**OXA1L, BcDNA.GH02220, Drosophila melanogaster**

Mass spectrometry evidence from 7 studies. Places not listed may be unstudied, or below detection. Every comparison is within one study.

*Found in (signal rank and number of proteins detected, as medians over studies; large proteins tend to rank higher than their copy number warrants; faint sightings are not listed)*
- testis [no. 1400 of 5700 (1 study)]
- flight muscle [no. 1000 of 2200 (1 study)]
- head [no. 2500 of 5300 (3 studies, 1700 to 3200)]

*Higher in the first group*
- dissected guts of adult female Drosophila melanogaster | P. entomophila infection (16 h) vs uninfected | 2.2x (n=5)

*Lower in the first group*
- indirect flight muscles of adult Drosophila melanogaster | salm knockdown vs wild type | 3.4x (n=2)

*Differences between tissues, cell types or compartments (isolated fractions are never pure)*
- Drosophila melanogaster | jump muscle vs flight muscle | 14x lower (n=2)